Mus musculus UDP-glucose 6-dehydrogenase (Ugdh) [O70475] (entries 1 to 226 of 453)

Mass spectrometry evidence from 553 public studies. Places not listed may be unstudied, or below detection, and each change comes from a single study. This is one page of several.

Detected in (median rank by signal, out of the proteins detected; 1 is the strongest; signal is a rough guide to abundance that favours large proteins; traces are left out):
cecum | no. 41 of 4200 (1 study)
pericytes | no. 56 of 5000 (1 study)
iKras PDAC cells | no. 70 of 5100 (1 study)
pancreatic cancer cells | no. 83 of 7100 (1 study)
proximal colon | no. 77 of 5900 (1 study)
nucleus pulposus | no. 95 of 4300 (1 study)
tenocytes | no. 140 of 6200 (1 study)
lung adenocarcinoma cells | no. 150 of 5500 (1 study)
C2C12 cells | no. 160 of 6100 (2 studies, 120 to 200)
NCU10K cells | no. 120 of 3600 (1 study)
Hepa 1-6 cells | no. 170 of 6100 (2 studies, 97 to 250)
intestinal epithelial cells | no. 190 of 7300 (1 study)
RIL-175 cells | no. 100 of 1900 (1 study)
CT26 cells | no. 110 of 2100 (1 study)
cardiac endothelial cells | no. 120 of 2100 (1 study)
B16-F10 cells | no. 240 of 7400 (1 study)
TtT/GF cells | no. 130 of 2000 (1 study)
large intestine | no. 250 of 7300 (1 study)
intestinal organoids | no. 200 of 4600 (3 studies, 110 to 240)
colon absorptive progenitor cells | no. 130 of 1600 (1 study)
lung fibroblasts | no. 280 of 7100 (1 study)
NIH-3T3 cells | no. 220 of 4300 (9 studies, middle half 180 to 310)
reprogrammed hepatocytes | no. 220 of 3800 (1 study)
lymph node fibroblastic reticular cells | no. 180 of 2800 (1 study)
distal colon | no. 280 of 6000 (1 study)
cortical astrocytes | no. 300 of 6500 (1 study)
intestinal crypts | no. 250 of 4100 (1 study)
urinary catheter (Mus musculus with Enterococcus faecalis) | no. 47 of 140 (1 study)
KPK cells | no. 250 of 3700 (1 study)
colon | no. 240 of 3300 (12 studies, middle half 190 to 520)
lung tumor-derived cells | no. 180 of 1800 (1 study)
colon epithelial cells | no. 290 of 4700 (5 studies, 210 to 480)
AML12 cells | no. 270 of 4100 (3 studies, 91 to 270)
hepatoma cells | no. 400 of 8600 (1 study)
gastric epithelial cells | no. 300 of 4400 (1 study)
colon crypt stem cells | no. 180 of 1600 (1 study)
small intestine | no. 340 of 5200 (3 studies, 340 to 870)
stomach | no. 430 of 7700 (3 studies, 400 to 890)
fibroblasts | no. 410 of 6400 (2 studies, 400 to 420)
CLU177 cells | no. 340 of 4100 (1 study)
liver | no. 350 of 4400 (98 studies, middle half 250 to 510)
colonic mucus | no. 210 of 1500 (1 study)
LLC cells | no. 400 of 5500 (1 study)
3T3-L1 adipocytes | no. 300 of 3000 (1 study)
C2C12 myoblasts | no. 230 of 1700 (1 study)
intestine | no. 440 of 6000 (4 studies, 220 to 1400)
jejunum | no. 380 of 4500 (4 studies, 110 to 690)
podocytes | no. 500 of 7400 (1 study)
synovial fluid | no. 260 of 2000 (1 study)
hepatocytes | no. 350 of 3600 (6 studies, 230 to 1400)
small cell lung cancer cells | no. 450 of 5700 (1 study)
primary hepatocytes | no. 440 of 4900 (2 studies, 170 to 710)
cochlea | no. 250 of 1500 (1 study)
Pfa1 cells | no. 410 of 4100 (1 study)
colon enterocytes | no. 260 of 1500 (1 study)
embryonic fibroblasts | no. 470 of 4800 (26 studies, middle half 330 to 640)
skin fibroblasts | no. 500 of 5400 (1 study)
MPC3 cells | no. 350 of 2500 (1 study)
forepaw | no. 440 of 3500 (1 study)
colon (Mus musculus with Citrobacter rodentium) | no. 520 of 4700 (1 study)
MEF cells | no. 560 of 5100 (1 study)
primary myoblasts | no. 570 of 5000 (2 studies, 530 to 610)
GT1-7 cells | no. 510 of 3700 (1 study)
pancreatic cancer organoids | no. 600 of 5100 (1 study)
cardiac outflow tract | no. 700 of 6200 (1 study)
colon epithelium (Mus musculus with Citrobacter rodentium) | no. 700 of 6300 (1 study)
embryo head | no. 760 of 7400 (1 study)
ileum | no. 560 of 3800 (2 studies, 530 to 580)
mIMCD-3 cells | no. 640 of 5100 (2 studies, 570 to 720)
paw skin | no. 780 of 6900 (2 studies, 740 to 820)
hepatocellular carcinoma tumor | no. 320 of 1100 (1 study)
pulmonary artery smooth muscle cells | no. 450 of 2200 (1 study)
kidney medullary cells | no. 630 of 4200 (1 study)
kidney | no. 720 of 5100 (27 studies, middle half 570 to 900)
retinal progenitor cells | no. 700 of 4700 (1 study)
small intestine epithelium | no. 660 of 4200 (2 studies, 280 to 1000)
feces (microbial community with Mus musculus) | no. 180 of 310 (1 study)
subcutaneous adipose tissue | no. 850 of 6200 (2 studies, 760 to 940)
kidney tubules | no. 870 of 6100 (2 studies, 740 to 1000)
kidney (Mus musculus with Mouse kidney parvovirus) | no. 540 of 2100 (1 study)
calvarial osteoblasts | no. 830 of 4800 (1 study)
renal proximal tubule cells | no. 540 of 2000 (1 study)
urine | no. 540 of 2000 (1 study)
cortical projection neurons | no. 500 of 1400 (1 study)
head | no. 1000 of 5800 (1 study)
subcutaneous white adipose tissue | no. 1000 of 6100 (3 studies, 580 to 1100)
abscess interface (Mus musculus with Staphylococcus aureus) | no. 630 of 2200 (1 study)
colon tuft cells | no. 400 of 830 (1 study)
cortical cultures | no. 900 of 4200 (1 study)
cortical thymic epithelial cells | no. 760 of 2900 (1 study)
back skin | no. 840 of 3600 (1 study)
ovary | no. 1200 of 6900 (2 studies, 1100 to 1300)
anterior presomitic mesoderm | no. 1300 of 7500 (1 study)
somites | no. 1300 of 7500 (1 study)
blastocyst | no. 970 of 4300 (4 studies, 910 to 990)
colon secretory progenitor cells | no. 500 of 1100 (1 study)
Pfa1 embryonic fibroblasts | no. 670 of 1900 (1 study)
spinal cord stem cell cultures | no. 1100 of 4900 (1 study)
cecal submucosal edema | no. 710 of 2100 (1 study)
posterior presomitic mesoderm | no. 1300 of 7400 (1 study)
B16 cells | no. 1200 of 5600 (1 study)
LM3 cells | no. 1200 of 5800 (1 study)
blood myeloid cells | no. 1200 of 6000 (1 study)
thoracic aorta | no. 1400 of 7900 (1 study)
tendon | no. 880 of 3000 (2 studies, 810 to 950)
C2C12 myotubes | no. 1000 of 3700 (4 studies, 280 to 1700)
kidney cortex | no. 690 of 1700 (2 studies, 420 to 970)
alveolar type 2 cells | no. 1000 of 3700 (1 study)
pancreatic epithelial cells | no. 1300 of 5400 (1 study)
gastruloids | no. 1200 of 5000 (1 study)
granulosa cells | no. 1000 of 3200 (1 study)
KP-1 cells | no. 1100 of 3600 (1 study)
pluripotent stem cells | no. 1500 of 7000 (1 study)
visceral adipose tissue | no. 1500 of 6300 (2 studies, 1300 to 1600)
mammary tumor cells | no. 970 of 2700 (1 study)
ML-1 cells | no. 1600 of 7000 (1 study)
Th17 cells | no. 1300 of 4600 (2 studies, 990 to 1600)
cortical cultures (Mus musculus with Human alphaherpesvirus 1) | no. 1200 of 4100 (1 study)
lymph node T cells | no. 1600 of 7000 (1 study)
N9 microglia | no. 1600 of 6300 (1 study)
hippocampal slice culture | no. 830 of 1800 (1 study)
cornea | no. 660 of 1100 (1 study)
back skin dermis | no. 880 of 1900 (1 study)
right atrium | no. 1500 of 5500 (2 studies, 1200 to 1900)
aorta | no. 1300 of 4000 (4 studies, 1000 to 2000)
feces | no. 660 of 990 (1 study)
blood plasma | no. 1000 of 2400 (1 study)
E0771 cells | no. 1700 of 6000 (1 study)
calvaria | no. 1500 of 4600 (1 study)
forearm bone | no. 1700 of 6400 (1 study)
bone marrow | no. 1700 of 6200 (3 studies, 1600 to 3800)
diaphragm | no. 1700 of 6100 (1 study)
skin | no. 1100 of 2600 (4 studies, 760 to 2200)
muscle stem cells | no. 1700 of 5900 (2 studies, 470 to 2900)
adipose tissue | no. 1800 of 6500 (1 study)
gonadal adipose tissue | no. 1800 of 6400 (1 study)
bone marrow-derived macrophages | no. 1600 of 5100 (11 studies, middle half 1300 to 1700)
epididymal white adipose tissue | no. 1700 of 5500 (4 studies, 1200 to 2100)
bone marrow neutrophils | no. 1400 of 4000 (3 studies, 690 to 1600)
spinal cord macrophages | no. 2000 of 8400 (1 study)
Hoxb8-derived neutrophils | no. 1400 of 3900 (1 study)
kidney abscess (Mus musculus with Staphylococcus aureus) | no. 1000 of 2100 (1 study)
muscle satellite cells | no. 1200 of 2700 (1 study)
ear dermis | no. 1000 of 2000 (1 study)
cecal contents (microbial community with Mus musculus) | no. 1000 of 1800 (1 study)
muscle | no. 1400 of 3500 (2 studies, 710 to 2100)
embryonic stem cells | no. 1700 of 5100 (22 studies, middle half 1300 to 2100)
lung neutrophils | no. 1500 of 4000 (2 studies, 1100 to 1900)
pelvis | no. 1900 of 6100 (1 study)
MutuDC cells | no. 2000 of 6400 (1 study)
NSC-34 cells | no. 1900 of 6300 (1 study)
CGR8 cells | no. 1900 of 6000 (1 study)
neocortex | no. 1800 of 5100 (1 study)
sciatic nerve | no. 1800 of 5500 (6 studies, 940 to 2300)
bone marrow monocytes | no. 1600 of 4100 (1 study)
left atrium | no. 1800 of 5300 (2 studies, 1500 to 2200)
hippocampal neurons | no. 2200 of 7300 (2 studies, 1800 to 2500)
embryo | no. 1900 of 5400 (2 studies, 810 to 2900)
lung | no. 2100 of 6300 (14 studies, middle half 1400 to 2600)
preosteoclasts | no. 2000 of 5600 (1 study)
macrophages | no. 2000 of 5500 (2 studies, 1700 to 2200)
aortic arch | no. 1200 of 1900 (2 studies, 960 to 1400)
bone marrow inflammatory monocytes | no. 2200 of 6700 (1 study)
gonadal white adipocytes | no. 2500 of 7600 (1 study)
B cells | no. 2300 of 6500 (3 studies, 1900 to 4300)
dorsal root ganglion | no. 2700 of 8800 (2 studies, 2400 to 3000)
Th2 cells | no. 2500 of 7200 (2 studies, 1300 to 3600)
spinal cord neural stem cells | no. 2100 of 5400 (1 study)
femur | no. 2300 of 6200 (1 study)
AML cells | no. 2200 of 5600 (1 study)
brain endothelial cells | no. 2100 of 5100 (2 studies, 1600 to 2700)
activated splenocytes | no. 2100 of 5000 (1 study)
pancreatic islets | no. 2700 of 8500 (2 studies, 2200 to 3200)
saliva | no. 1600 of 2700 (1 study)
oocytes and preimplantation embryos | no. 1600 of 2600 (1 study)
Hoxb8-derived macrophages | no. 2200 of 5100 (2 studies, 2100 to 2300)
cultured microglia | no. 2600 of 7000 (1 study)
activated CD4+ T cells | no. 2200 of 4800 (1 study)
lung tumor | no. 2200 of 5000 (2 studies, 1500 to 2900)
peritoneal mast cells | no. 2200 of 4700 (1 study)
neural progenitor cells | no. 1500 of 2400 (3 studies, 610 to 1800)
cerebrospinal fluid | no. 1700 of 2800 (1 study)
cortical neurons (Mus musculus with West Nile virus) | no. 2200 of 4800 (1 study)
blood progenitor cells | no. 2900 of 8300 (1 study)
thymus | no. 2900 of 7900 (2 studies, 2600 to 3200)
late 2-cell embryo | no. 2400 of 5200 (2 studies, 1900 to 2900)
immortalized bone marrow-derived macrophages | no. 2100 of 3900 (4 studies, 1100 to 2800)
astrocytes | no. 2800 of 6800 (2 studies, 1600 to 3900)
late 1-cell embryo | no. 2500 of 5200 (2 studies, 1900 to 3100)
bEnd.3 cells | no. 2500 of 5300 (2 studies, 2000 to 3100)
Neuro-2a cells | no. 3000 of 7200 (2 studies, 2400 to 3500)
cancer-associated fibroblasts | no. 2600 of 5500 (1 study)
cortex | no. 2900 of 6700 (1 study)
peripheral nerve | no. 1900 of 2900 (1 study)
full-grown oocytes | no. 2200 of 3800 (2 studies, 1800 to 2500)
MII oocytes | no. 2600 of 5200 (2 studies, 2000 to 3100)
cortico-hippocampal neurons | no. 2200 of 3800 (1 study)
skeletal muscle | no. 2200 of 3800 (8 studies, middle half 1800 to 2300)
hippocampus | no. 3000 of 6800 (3 studies, 2700 to 4500)
spleen | no. 3200 of 7800 (8 studies, middle half 2700 to 3600)
glomerulus | no. 2900 of 6300 (3 studies, 1700 to 3300)
tibialis anterior muscle | no. 2000 of 3000 (1 study)
neural stem cells | no. 2900 of 6000 (2 studies, 1500 to 4300)
forebrain | no. 3300 of 7600 (1 study)
lineage-negative bone marrow cells | no. 2400 of 4000 (1 study)
heart left ventricle | no. 2700 of 5000 (3 studies, 1900 to 2900)
MIN6 cells | no. 3500 of 8300 (1 study)
CD8+ T cells | no. 3200 of 6900 (8 studies, middle half 2300 to 3800)
cortical GFP-negative cells | no. 2600 of 4700 (1 study)
RAW264.7 cells | no. 2900 of 5700 (2 studies, 2800 to 3100)
oocytes | no. 2300 of 3600 (2 studies, 2100 to 2600)
liver sinusoidal endothelial cells | no. 3200 of 6500 (1 study)
cytotoxic T cells | no. 3200 of 6600 (5 studies, 2700 to 3600)
neuroblastoma tumor | no. 3600 of 8200 (2 studies, 3000 to 4200)
brown adipose tissue | no. 2900 of 5300 (7 studies, 1400 to 3200)
right ventricle | no. 2800 of 5000 (2 studies, 2200 to 3400)
spermatogonia | no. 3400 of 7300 (1 study)
CD4+ T cells | no. 3300 of 6600 (4 studies, 2200 to 4100)
heart | no. 3000 of 5500 (9 studies, middle half 2600 to 3200)
Paneth cells | no. 2800 of 4600 (1 study)
fetal liver HSPCs | no. 2500 of 3800 (1 study)
glomeruli | no. 4100 of 9700 (1 study)
γδT17 cells | no. 3200 of 6100 (1 study)
IMG microglial cells | no. 3700 of 7700 (2 studies)
induced regulatory T cells | no. 2600 of 3800 (1 study)
olfactory bulb | no. 2900 of 4800 (2 studies, 1800 to 4000)